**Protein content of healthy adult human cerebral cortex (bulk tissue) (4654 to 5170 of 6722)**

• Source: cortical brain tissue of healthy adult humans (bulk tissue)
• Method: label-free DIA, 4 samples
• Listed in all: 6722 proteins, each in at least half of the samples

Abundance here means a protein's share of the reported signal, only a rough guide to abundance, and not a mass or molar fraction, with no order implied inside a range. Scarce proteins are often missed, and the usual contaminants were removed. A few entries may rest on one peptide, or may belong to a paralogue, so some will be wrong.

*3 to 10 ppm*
gene	name
ABCC4	ATP-binding cassette sub-family C member 4
ABCC8	ATP-binding cassette sub-family C member 8
ABHD11	sn-1-specific diacylglycerol lipase ABHD11
ACOX2	Peroxisomal acyl-coenzyme A oxidase 2
ADCY2	Adenylate cyclase type 2
ADCY5	Adenylate cyclase type 5
ADCY8	Adenylate cyclase type 8
ADGRL2	Adhesion G protein-coupled receptor L2
ADORA1	Adenosine receptor A1
ADRA2A	Alpha-2A adrenergic receptor
AFM	Afamin
AGAP2	Arf-GAP with GTPase, ANK repeat and PH domain-containing protein 2
AIF1	Allograft inflammatory factor 1
AKR1C2	Aldo-keto reductase family 1 member C2
ALG13	UDP-N-acetylglucosamine transferase subunit ALG13
AMFR	E3 ubiquitin-protein ligase AMFR
ANGEL2	Protein angel homolog 2
ANKRD17	Ankyrin repeat domain-containing protein 17
ANO10	Anoctamin-10
ANO8	Anoctamin-8
AP5M1	AP-5 complex subunit mu-1
APOA4	Apolipoprotein A-IV
ARHGEF9	Rho guanine nucleotide exchange factor 9
ARL6IP4	ADP-ribosylation factor-like protein 6-interacting protein 4
ARMH3	Armadillo-like helical domain-containing protein 3
ARRDC1	Arrestin domain-containing protein 1
ATG13	Autophagy-related protein 13
ATRNL1	Attractin-like protein 1
ATXN3	Ataxin-3
AUP1	Lipid droplet-regulating VLDL assembly factor AUP1
B4GALNT1	Beta-1,4 N-acetylgalactosaminyltransferase 1
BAIAP3	BAI1-associated protein 3
BAZ1B	Tyrosine-protein kinase BAZ1B
BBS1	BBSome complex member BBS1
BBS7	BBSome complex member BBS7
BCAR1	Breast cancer anti-estrogen resistance protein 1
BRD9	Bromodomain-containing protein 9
BRSK1	Serine/threonine-protein kinase BRSK1
C17orf75	Protein Njmu-R1
C6orf47	Uncharacterized protein C6orf47
C8A	Complement component C8 alpha chain
CACNG7	Voltage-dependent calcium channel gamma-7 subunit
CALB2	Calretinin
CAMK1D	Calcium/calmodulin-dependent protein kinase type 1D
CAMK4	Calcium/calmodulin-dependent protein kinase type IV
CAMSAP1	Calmodulin-regulated spectrin-associated protein 1
CCDC86	Coiled-coil domain-containing protein 86
CCNK	Cyclin-K
CCNYL1	Cyclin-Y-like protein 1
CD276	CD276 antigen
CD74	HLA class II histocompatibility antigen gamma chain
CDA	Cytidine deaminase
CDC27	Cell division cycle protein 27 homolog
CDH9	Cadherin-9
CDKN2AIP	CDKN2A-interacting protein
CEMIP2	Cell surface hyaluronidase CEMIP2
CEP170B	Centrosomal protein of 170 kDa protein B
CHCHD2P9/CHCHD2	Putative coiled-coil-helix-coiled-coil-helix domain-containing protein CHCHD2P9, mitochondrial
CHIC2	Cysteine-rich hydrophobic domain-containing protein 2
CHMP7	Charged multivesicular body protein 7
CHTOP	Chromatin target of PRMT1 protein
CIB1	Calcium and integrin-binding protein 1
CLCN2	Chloride channel protein 2
CLIC5	Chloride intracellular channel protein 5
CLMN	Calmin
CMTR1	Cap-specific mRNA (nucleoside-2'-O-)-methyltransferase 1
CNN2	Calponin-2
CNNM4	Metal transporter CNNM4
CNOT4	CCR4-NOT transcription complex subunit 4
CNTN5	Contactin-5
COBL	Protein cordon-bleu
COG2	Conserved oligomeric Golgi complex subunit 2
COL6A2	Collagen alpha-2(VI) chain
COLGALT1	Procollagen galactosyltransferase 1
COMMD3	COMM domain-containing protein 3
COMTD1	Catechol O-methyltransferase domain-containing protein 1
COX11	Cytochrome c oxidase assembly protein COX11, mitochondrial
COX17	Cytochrome c oxidase copper chaperone
CPSF2	Cleavage and polyadenylation specificity factor subunit 2
CPTP	Ceramide-1-phosphate transfer protein
CPVL	Probable serine carboxypeptidase CPVL
CRB2	Protein crumbs homolog 2
CRHBP	Corticotropin-releasing factor-binding protein
CRLF3	Cytokine receptor-like factor 3
CRPPA	D-ribitol-5-phosphate cytidylyltransferase
CSF1R	Macrophage colony-stimulating factor 1 receptor
CTCF	Transcriptional repressor CTCF
CTIF	CBP80/20-dependent translation initiation factor
CTSS	Cathepsin S
CTTNBP2NL	CTTNBP2 N-terminal-like protein
CWF19L1	CWF19-like protein 1
CYBRD1	Plasma membrane ascorbate-dependent reductase CYBRD1
DAB2IP	Disabled homolog 2-interacting protein
DCAF8	DDB1- and CUL4-associated factor 8
DCN	Decorin
DCTD	Deoxycytidylate deaminase
DCUN1D3	DCN1-like protein 3
DDX21	Nucleolar RNA helicase 2
DENND3	DENN domain-containing protein 3
DENND4C	DENN domain-containing protein 4C
DENND5A	DENN domain-containing protein 5A
DERA	Deoxyribose-phosphate aldolase
DHCR24	Delta(24)-sterol reductase
DKC1	H/ACA ribonucleoprotein complex subunit DKC1
DMAC1	Distal membrane-arm assembly complex protein 1
DMAP1	DNA methyltransferase 1-associated protein 1
DMD	Dystrophin
DNAAF10	Dynein axonemal assembly factor 10
DNAJC10	DnaJ homolog subfamily C member 10
DNAJC13	DnaJ homolog subfamily C member 13
DNAJC19	Mitochondrial import inner membrane translocase subunit TIM14
DNASE1L1	Deoxyribonuclease-1-like 1
DNASE2	Deoxyribonuclease-2-alpha
DNLZ	DNL-type zinc finger protein
DOCK11	Dedicator of cytokinesis protein 11
DYSF	Dysferlin
ECHDC2	Enoyl-CoA hydratase domain-containing protein 2, mitochondrial
EDC4	Enhancer of mRNA-decapping protein 4
EFNA5	Ephrin-A5
EFS	Embryonal Fyn-associated substrate
EIF2B3	Translation initiation factor eIF2B subunit gamma
EIF2B4	Translation initiation factor eIF2B subunit delta
ELAPOR1	Endosome/lysosome-associated apoptosis and autophagy regulator 1
ELOVL5	Very long chain fatty acid elongase 5
EMC2	ER membrane protein complex subunit 2
EML6	Echinoderm microtubule-associated protein-like 6
ENG	Endoglin
ENSEMBL:ENSBTAP00000031900	
ENTPD6	Ectonucleoside triphosphate diphosphohydrolase 6
EPG5	Ectopic P granules protein 5 homolog
ERBB3	Receptor tyrosine-protein kinase erbB-3
ERGIC2	Endoplasmic reticulum-Golgi intermediate compartment protein 2
EXOC6	Exocyst complex component 6
EXOSC2	Exosome complex component RRP4
EXOSC4	Exosome complex component RRP41
EXOSC9	Exosome complex component RRP45
FAM118B	Protein FAM118B
FAM124A	Protein FAM124A
FAM171A1	Protein FAM171A1
FAM50A	Protein FAM50A
FAM8A1	Protein FAM8A1
FBXL20	F-box/LRR-repeat protein 20
FBXO7	F-box only protein 7
FCGBP	IgGFc-binding protein
FCHSD2	F-BAR and double SH3 domains protein 2
FERMT3	Fermitin family homolog 3
FGF2	Fibroblast growth factor 2
FGFR2	Fibroblast growth factor receptor 2
FHIP2B	FHF complex subunit HOOK-interacting protein 2B
FHL3	Four and a half LIM domains protein 3
FIBP	Acidic fibroblast growth factor intracellular-binding protein
FKBP10	Peptidyl-prolyl cis-trans isomerase FKBP10
FPGT	Fucose-1-phosphate guanylyltransferase
FRG1	Protein FRG1
FRYL	Protein furry homolog-like
FXR2	RNA-binding protein FXR2
GABRB1	Gamma-aminobutyric acid receptor subunit beta-1
GALNT17	Polypeptide N-acetylgalactosaminyltransferase 17
GALNT7	N-acetylgalactosaminyltransferase 7
GCFC2	Intron Large complex component GCFC2
GET4	Golgi to ER traffic protein 4 homolog
GFRA1	GDNF family receptor alpha-1
GGACT	Gamma-glutamylaminecyclotransferase
GJB6	Gap junction beta-6 protein
GJC1	Gap junction gamma-1 protein
GLA	Alpha-galactosidase A
GLRX5	Glutaredoxin-related protein 5, mitochondrial
GNG10	Guanine nucleotide-binding protein G(I)/G(S)/G(O) subunit gamma-10
GNG5B/GNG5	Guanine nucleotide-binding protein G(I)/G(S)/G(O) subunit gamma-5B
GOLIM4	Golgi integral membrane protein 4
GPKOW	G-patch domain and KOW motifs-containing protein
GPR180	Integral membrane protein GPR180
GRIK3	Glutamate receptor ionotropic, kainate 3
GRIPAP1	GRIP1-associated protein 1
GRM1	Metabotropic glutamate receptor 1
GRM8	Metabotropic glutamate receptor 8
GSTT2/GSTT2B	Glutathione S-transferase theta-2
GYG2	Glycogenin-2
HEATR5A	HEAT repeat-containing protein 5A
HECW2	E3 ubiquitin-protein ligase HECW2
HHATL	Protein-cysteine N-palmitoyltransferase HHAT-like protein
HTR2A	5-hydroxytryptamine receptor 2A
ICA1L	Islet cell autoantigen 1-like protein
IDI1	Isopentenyl-diphosphate Delta-isomerase 1
IGF1R	Insulin-like growth factor 1 receptor
IGFBP2	Insulin-like growth factor-binding protein 2
IGFBP5	Insulin-like growth factor-binding protein 5
IGHV1-18	Immunoglobulin heavy variable 1-18
IGLV1-47	Immunoglobulin lambda variable 1-47
IGLV1-51	Immunoglobulin lambda variable 1-51
IGLV2-8	Immunoglobulin lambda variable 2-8
IGLV3-10	Immunoglobulin lambda variable 3-10
IGLV3-9/IGLV3-21	Immunoglobulin lambda variable 3-9
IL1RAPL1	Interleukin-1 receptor accessory protein-like 1
IMPACT	Protein IMPACT
INPP5D	Phosphatidylinositol 3,4,5-trisphosphate 5-phosphatase 1
INPPL1	Phosphatidylinositol 3,4,5-trisphosphate 5-phosphatase 2
INSR	Insulin receptor
IQGAP2	Ras GTPase-activating-like protein IQGAP2
IRF2BP2	Interferon regulatory factor 2-binding protein 2
ITGA3	Integrin alpha-3
ITGA5	Integrin alpha-5
ITGAX	Integrin alpha-X
ITPKB	Inositol-trisphosphate 3-kinase B
JAKMIP2	Janus kinase and microtubule-interacting protein 2
JPT2	Jupiter microtubule associated homolog 2
KBTBD3	Kelch repeat and BTB domain-containing protein 3
KCNAB1	Voltage-gated potassium channel subunit beta-1
KCNC2	Voltage-gated potassium channel KCNC2
KCND2	A-type voltage-gated potassium channel KCND2
KCNIP4	Kv channel-interacting protein 4
KCNK4	Potassium channel subfamily K member 4
KCNT1	Potassium channel subfamily T member 1
KIAA1191	Putative monooxygenase p33MONOX
KIAA1217	Sickle tail protein homolog
KIAA2013	Uncharacterized protein KIAA2013
KIF3B	Kinesin-like protein KIF3B
LAIR2	Leukocyte-associated immunoglobulin-like receptor 2
LAMA5	Laminin subunit alpha-5
LARP6	La-related protein 6
LARP7	La-related protein 7
LCLAT1	Lysocardiolipin acyltransferase 1
LDAH	Lipid droplet-associated hydrolase
LDB2/LDB1	LIM domain-binding protein 2
LEMD3	Inner nuclear membrane protein Man1
LMBRD1	Lysosomal cobalamin transport escort protein LMBD1
LRP2	Low-density lipoprotein receptor-related protein 2
LRP4	Low-density lipoprotein receptor-related protein 4
LRRC4C	Leucine-rich repeat-containing protein 4C
LRRC73	Leucine-rich repeat-containing protein 73
LRRC75A	Leucine-rich repeat-containing protein 75A
LRRFIP1	Leucine-rich repeat flightless-interacting protein 1
LRRTM1	Leucine-rich repeat transmembrane neuronal protein 1
LRRTM3	Leucine-rich repeat transmembrane neuronal protein 3
LSM14A	Protein LSM14 homolog A
LSM2	U6 snRNA-associated Sm-like protein LSm2
LTN1	E3 ubiquitin-protein ligase listerin
LZTFL1	Leucine zipper transcription factor-like protein 1
MAEA	E3 ubiquitin-protein transferase MAEA
MAN2B2	Epididymis-specific alpha-mannosidase
MANEAL	Glycoprotein endo-alpha-1,2-mannosidase-like protein
MAPKAPK5	MAP kinase-activated protein kinase 5
MBOAT2	Membrane-bound glycerophospholipid O-acyltransferase 2
MDP1	Magnesium-dependent phosphatase 1
MEGF10	Multiple epidermal growth factor-like domains protein 10
METTL14	N(6)-adenosine-methyltransferase non-catalytic subunit METTL14
METTL17	Ribosome assembly protein METTL17, mitochondrial
METTL3	N(6)-adenosine-methyltransferase catalytic subunit METTL3
MFGE8	Lactadherin
MICAL1	[F-actin]-monooxygenase MICAL1
MINDY2	Ubiquitin carboxyl-terminal hydrolase MINDY-2
MMS19	MMS19 nucleotide excision repair protein homolog
MORF4L2	Mortality factor 4-like protein 2
MPDU1	Mannose-P-dolichol utilization defect 1 protein
MPG	DNA-3-methyladenine glycosylase
MPP3	MAGUK p55 subfamily member 3
MROH1	Maestro heat-like repeat-containing protein family member 1
MRPL17	Large ribosomal subunit protein bL17m
MRPL23	Large ribosomal subunit protein uL23m
MRPL50	Large ribosomal subunit protein mL50
MRPL58	Large ribosomal subunit protein mL62
MRPS15	Small ribosomal subunit protein uS15m
MRPS2	Small ribosomal subunit protein uS2m
MSRB3	Methionine-R-sulfoxide reductase B3
MT-CO1	Cytochrome c oxidase subunit 1
MTR	Methionine synthase
MUL1	Mitochondrial ubiquitin ligase activator of NFKB 1
MYO1B	Unconventional myosin-Ib
NAA25	N-alpha-acetyltransferase 25, NatB auxiliary subunit
NAA30	N-alpha-acetyltransferase 30
NAA50	N-alpha-acetyltransferase 50
NAAA	N-acylethanolamine-hydrolyzing acid amidase
NAP1L5	Nucleosome assembly protein 1-like 5
NAT10	RNA cytidine acetyltransferase
NAT8L	N-acetylaspartate synthetase
NBAS	NBAS subunit of NRZ tethering complex
NBL1	Neuroblastoma suppressor of tumorigenicity 1
NEK9	Serine/threonine-protein kinase Nek9
NELFA	Negative elongation factor A
NES	Nestin
NFIA	Nuclear factor 1 A-type
NFIX	Nuclear factor 1 X-type
NFRKB	Nuclear factor related to kappa-B-binding protein
NFYC	Nuclear transcription factor Y subunit gamma
NHEJ1	Non-homologous end-joining factor 1
NLGN1	Neuroligin-1
NME7	Nucleoside diphosphate kinase homolog 7
NMNAT3	Nicotinamide/nicotinic acid mononucleotide adenylyltransferase 3
NOL3	Nucleolar protein 3
NOMO2	BOS complex subunit NOMO2
NPRL3	GATOR1 complex protein NPRL3
NT5C3B	7-methylguanosine phosphate-specific 5'-nucleotidase
NTMT1	N-terminal Xaa-Pro-Lys N-methyltransferase 1
NUBP2	Cytosolic Fe-S cluster assembly factor NUBP2
NUP42	Nucleoporin NUP42
OAS3	2'-5'-oligoadenylate synthase 3
OCLN	Occludin
OSBPL11	Oxysterol-binding protein-related protein 11
PCBP4	Poly(rC)-binding protein 4
PCDHGC3	Protocadherin gamma-C3
PCIF1	mRNA (2'-O-methyladenosine-N(6)-)-methyltransferase
PCYT1B	Choline-phosphate cytidylyltransferase B
PDLIM2	PDZ and LIM domain protein 2
PDLIM7	PDZ and LIM domain protein 7
PECR	Peroxisomal trans-2-enoyl-CoA reductase
PEX11B	Peroxisomal membrane protein 11B
PGAP1	GPI inositol-deacylase
PHACTR2	Phosphatase and actin regulator 2
PHYKPL	5-phosphohydroxy-L-lysine phospho-lyase
PI16	Peptidase inhibitor 16
PI4KB	Phosphatidylinositol 4-kinase beta
PID1	PTB-containing, cubilin and LRP1-interacting protein
PIH1D1	PIH1 domain-containing protein 1
PITPNM2	Membrane-associated phosphatidylinositol transfer protein 2
PKN1	Serine/threonine-protein kinase N1
PKN2	Serine/threonine-protein kinase N2
PLA2G15	Lysosomal phospholipase A and acyltransferase
PLAAT3	Phospholipase A and acyltransferase 3
PLAT	Tissue-type plasminogen activator
PLEKHG3	Pleckstrin homology domain-containing family G member 3
PLEKHM2	Pleckstrin homology domain-containing family M member 2
PLOD3	Multifunctional procollagen lysine hydroxylase and glycosyltransferase LH3
PLS1	Plastin-1
PLSCR1	Phospholipid scramblase 1
PMM2	Phosphomannomutase 2
POLDIP3	Polymerase delta-interacting protein 3
POLR2B	DNA-directed RNA polymerase II subunit RPB2
PON1	Serum paraoxonase/arylesterase 1
PPFIBP1	Liprin-beta-1
PPIP5K1	Inositol hexakisphosphate and diphosphoinositol-pentakisphosphate kinase 1
PPM1J	Protein phosphatase 1J
PPP1R37	Protein phosphatase 1 regulatory subunit 37
PPP4R3A	Serine/threonine-protein phosphatase 4 regulatory subunit 3A
PRKAB1	5'-AMP-activated protein kinase subunit beta-1
PRKCG	Protein kinase C gamma type
PROCR	Endothelial protein C receptor
PSEN1	Presenilin-1
PSME4	Proteasome activator complex subunit 4
PTDSS1	Phosphatidylserine synthase 1
PTER	N-acetyltaurine hydrolase
PTH1R	Parathyroid hormone/parathyroid hormone-related peptide receptor
PTPMT1	Phosphatidylglycerophosphatase and protein-tyrosine phosphatase 1
PYCR2	Pyrroline-5-carboxylate reductase 2
QPCTL	Glutaminyl-peptide cyclotransferase-like protein
QTRT1	Queuine tRNA-ribosyltransferase catalytic subunit 1
RAB6D	Ras-related protein Rab-6D
RAMAC	RNA guanine-N7 methyltransferase activating subunit
RANBP10	Ran-binding protein 10
RAPH1	Ras-associated and pleckstrin homology domains-containing protein 1
RBBP5	Retinoblastoma-binding protein 5
RBKS	Ribokinase
RBM10	RNA-binding protein 10
RBM42	RNA-binding protein 42
RCCD1	RCC1 domain-containing protein 1
RCOR3	REST corepressor 3
RENBP	N-acylglucosamine 2-epimerase
RETSAT	All-trans-retinol 13,14-reductase
RGS19	Regulator of G-protein signaling 19
RGS3	Regulator of G-protein signaling 3
RIMS2	Regulating synaptic membrane exocytosis protein 2
RING1	E3 ubiquitin-protein ligase RING1
RMND5A	E3 ubiquitin-protein transferase RMND5A
RNASET2	Ribonuclease T2
RNF130	E3 ubiquitin-protein ligase RNF130
RNF214	RING finger protein 214
RPA3	Replication protein A 14 kDa subunit
RPL39/RPL39P5	Large ribosomal subunit protein eL39
RPS6KA5	Ribosomal protein S6 kinase alpha-5
RRAS2	Ras-related protein R-Ras2
RRM2B	Ribonucleoside-diphosphate reductase subunit M2 B
RSL1D1	Ribosomal L1 domain-containing protein 1
RSPRY1	RING finger and SPRY domain-containing protein 1
RTN4RL1	Reticulon-4 receptor-like 1
S100A13	Protein S100-A13
S100A6	Protein S100-A6
SAMD4B	Protein Smaug homolog 2
SARAF	Store-operated calcium entry-associated regulatory factor
SASH1	SAM and SH3 domain-containing protein 1
SCG5	Neuroendocrine protein 7B2
SDHC	Succinate dehydrogenase cytochrome b560 subunit, mitochondrial
SDK2	Protein sidekick-2
SDSL	Serine dehydratase-like
SEC11C	Signal peptidase complex catalytic subunit SEC11C
SEC24D	Protein transport protein Sec24D
SELENOT	Thioredoxin reductase-like selenoprotein T
SEMA4A	Semaphorin-4A
SEMA4C	Semaphorin-4C
SERGEF	Secretion-regulating guanine nucleotide exchange factor
SGCB	Beta-sarcoglycan
SGSM1	Small G protein signaling modulator 1
SH2D5	SH2 domain-containing protein 5
SH3BP1	SH3 domain-binding protein 1
SH3BP5L	SH3 domain-binding protein 5-like
SHANK1	SH3 and multiple ankyrin repeat domains protein 1
SHB	SH2 domain-containing adapter protein B
SLC12A6	Solute carrier family 12 member 6
SLC12A9	Solute carrier family 12 member 9
SLC23A2	Solute carrier family 23 member 2
SLC25A14	Brain mitochondrial carrier protein 1
SLC25A29	Mitochondrial basic amino acids transporter
SLC25A51	Mitochondrial nicotinamide adenine dinucleotide transporter SLC25A51
SLC27A6	Long-chain fatty acid transport protein 6
SLC30A7	Zinc transporter 7
SLC31A1	High affinity copper uptake protein 1
SLC37A4	Glucose-6-phosphate exchanger SLC37A4
SLC4A1AP	Kanadaptin
SLC5A3	Sodium/myo-inositol cotransporter
SLC9A7	Sodium/hydrogen exchanger 7
SLCO3A1	Solute carrier organic anion transporter family member 3A1
SLIT1	Slit homolog 1 protein
SLITRK5	SLIT and NTRK-like protein 5
SMG1	Serine/threonine-protein kinase SMG1
SMG8	Nonsense-mediated mRNA decay factor SMG8
SNU13	NHP2-like protein 1
SNX15	Sorting nexin-15
SORCS1	VPS10 domain-containing receptor SorCS1
SORCS3	VPS10 domain-containing receptor SorCS3
SPATS2L	SPATS2-like protein
SPG21	Maspardin
SPRY2	Protein sprouty homolog 2
SPRYD4	SPRY domain-containing protein 4
SPTLC3	Serine palmitoyltransferase 3
SRPRB	Signal recognition particle receptor subunit beta
SRRM1	Serine/arginine repetitive matrix protein 1
SRRM2	Serine/arginine repetitive matrix protein 2
SRXN1	Sulfiredoxin-1
SSH3	Protein phosphatase Slingshot homolog 3
ST7	Suppressor of tumorigenicity 7 protein
STRN4	Striatin-4
STX2	Syntaxin-2
SUGCT	Succinyl-CoA:glutarate CoA-transferase
SUMO1	Small ubiquitin-related modifier 1
SUPT6H	Transcription elongation factor SPT6
SURF4	Surfeit locus protein 4
SV2C	Synaptic vesicle glycoprotein 2C
SYMPK	Symplekin
SYNE2	Nesprin-2
TANC1	Protein TANC1
TAP1	Antigen peptide transporter 1
TBPL1	TATA box-binding protein-like 1
TBRG4	FAST kinase domain-containing protein 4
TCAF1	TRPM8 channel-associated factor 1
TENM3	Teneurin-3
TESC	Calcineurin B homologous protein 3
TESPA1	Protein TESPA1
TEX264	Testis-expressed protein 264
THAP4	Peroxynitrite isomerase THAP4
THOC5	THO complex subunit 5
THOC6	THO complex subunit 6
THTPA	Thiamine-triphosphatase
TIMM13	Mitochondrial import inner membrane translocase subunit Tim13
TIMM8A	Mitochondrial import inner membrane translocase subunit Tim8 A
TIMP2	Metalloproteinase inhibitor 2
TMCC3	Transmembrane and coiled-coil domain protein 3
TMCO1	Calcium load-activated calcium channel
TMEM126B	Complex I assembly factor TMEM126B, mitochondrial
TMEM167A	Protein kish-A
TMEM179B	Transmembrane protein 179B
TMEM263	Transmembrane protein 263
TMEM278	Transmembrane protein 278
TMOD3	Tropomodulin-3
TMPPE	Transmembrane protein with metallophosphoesterase domain
TMTC3	Protein O-mannosyl-transferase TMTC3
TMUB2	Transmembrane and ubiquitin-like domain-containing protein 2
TNFRSF21	Tumor necrosis factor receptor superfamily member 21
TOMM22	Mitochondrial import receptor subunit TOM22 homolog
TOR1AIP2	Torsin-1A-interacting protein 2
TOR2A	Torsin-2A
TP53I13	Tumor protein p53-inducible protein 13
TRAPPC2/TRAPPC2B	Trafficking protein particle complex subunit 2
TREX1	Three-prime repair exonuclease 1
TRIM21	E3 ubiquitin-protein ligase TRIM21
TRIM25	E3 ubiquitin/ISG15 ligase TRIM25
TRIM27	Zinc finger protein RFP
TRIM4	E3 ubiquitin-protein ligase TRIM4
TRIM46	Tripartite motif-containing protein 46
TRIM47	E3 ubiquitin-protein ligase TRIM47
TRIR	Telomerase RNA component interacting RNase
TRMT11	tRNA (guanine(10)-N(2))-methyltransferase TRMT11
TRUB1	Pseudouridylate synthase TRUB1
TSC22D4	TSC22 domain family protein 4
TSFM	Elongation factor Ts, mitochondrial
TSPAN31	Tetraspanin-31
TSPO	Translocator protein
TSR2	Pre-rRNA-processing protein TSR2 homolog
TUBGCP4	Gamma-tubulin complex component 4
UBE2F	NEDD8-conjugating enzyme UBE2F
UBR7	Putative E3 ubiquitin-protein ligase UBR7
UNC119B	Protein unc-119 homolog B
UNG	Uracil-DNA glycosylase
VAMP3	Vesicle-associated membrane protein 3
VAMP7	Vesicle-associated membrane protein 7
VARS2	Valine--tRNA ligase, mitochondrial
VLDLR	Very low-density lipoprotein receptor
VPS33B	Vacuolar protein sorting-associated protein 33B
VPS36	Vacuolar protein-sorting-associated protein 36
VPS37A	Vacuolar protein sorting-associated protein 37A
VPS9D1	VPS9 domain-containing protein 1
VWA1	von Willebrand factor A domain-containing protein 1
WDFY2	WD repeat and FYVE domain-containing protein 2
WDR12	Ribosome biogenesis protein WDR12
WDR36	WD repeat-containing protein 36
WDR37	WD repeat-containing protein 37
WDR45	WD repeat domain phosphoinositide-interacting protein 4
WWOX	WW domain-containing oxidoreductase
WWP1	NEDD4-like E3 ubiquitin-protein ligase WWP1
XK	Endoplasmic reticulum membrane adapter protein XK
XPC	DNA repair protein complementing XP-C cells
XRCC1	DNA repair protein XRCC1
XYLB	Xylulose kinase
YLPM1	YLP motif-containing protein 1
ZDHHC17	Palmitoyltransferase ZDHHC17
ZER1	Protein zer-1 homolog
ZFAND5	AN1-type zinc finger protein 5
ZMIZ2	Zinc finger MIZ domain-containing protein 2
ZMPSTE24	CAAX prenyl protease 1 homolog
ZSCAN18	Zinc finger and SCAN domain-containing protein 18